## ACAD11 Acyl-CoA dehydrogenase family member 11 in Canis lupus [E2R0X5]

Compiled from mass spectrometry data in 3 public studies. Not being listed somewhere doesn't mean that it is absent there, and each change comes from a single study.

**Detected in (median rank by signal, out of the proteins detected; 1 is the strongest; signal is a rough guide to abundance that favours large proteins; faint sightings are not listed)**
mammary tumor	#1200 of 2000 (1 study)
endothelial colony-forming cells	#3300 of 7200 (1 study)

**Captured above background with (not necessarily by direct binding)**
claudin 10b pull-down vs GFP alone — anti-GFP pull-downs from MDCK-C7 cells expressing tagged human claudins or GFP — 2.8x (n=4)
claudin 12 pull-down vs GFP alone — anti-GFP pull-downs from MDCK-C7 cells expressing tagged human claudins or GFP — 2.2x (n=4)